Title: Ms4a4a – Membrane-spanning 4-domains, subfamily A, member 4A, Mus musculus

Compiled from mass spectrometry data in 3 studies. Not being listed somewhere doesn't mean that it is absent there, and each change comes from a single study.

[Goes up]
tibial bone marrow of adult male C57BL/6JCrl mice | adenine-induced chronic kidney disease vs control diet, both vehicle-treated | 2.1-fold (n=5)
bone marrow-derived macrophages differentiated in vitro with M-CSF from C57BL/6J mice | LPS (10 ng/ml, 24 h) vs untreated | 5.2-fold (n=4)

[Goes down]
Hoxb8-immortalized myeloid progenitors from C57BL/6 mice differentiated into macrophages in culture | CCDC134 knockout vs control sgRen | 2-fold (n=4)